P19950, Small ribosomal subunit protein uS11z, Zea mays

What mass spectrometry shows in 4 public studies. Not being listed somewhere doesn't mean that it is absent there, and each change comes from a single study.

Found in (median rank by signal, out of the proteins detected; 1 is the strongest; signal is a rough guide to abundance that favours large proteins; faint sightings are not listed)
• root (Zea mays with Herbaspirillum seropedicae) [no. 310 of 1000 (1 study)]
• root [no. 560 of 2200 (1 study)]
• callus [no. 720 of 1100 (1 study)]

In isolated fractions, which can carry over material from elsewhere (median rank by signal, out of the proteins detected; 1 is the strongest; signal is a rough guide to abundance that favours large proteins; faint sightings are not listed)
• root apoplast, apoplastic fluid [no. 220 of 1200 (1 study)]

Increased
• callus induced from mature embryo (one month) vs mature embryo [callus induced in culture from mature zygotic embryos of maize Tuxpeño VS-535 vs mature zygotic embryos of maize Tuxpeño VS-535]: 1.7x (n=3)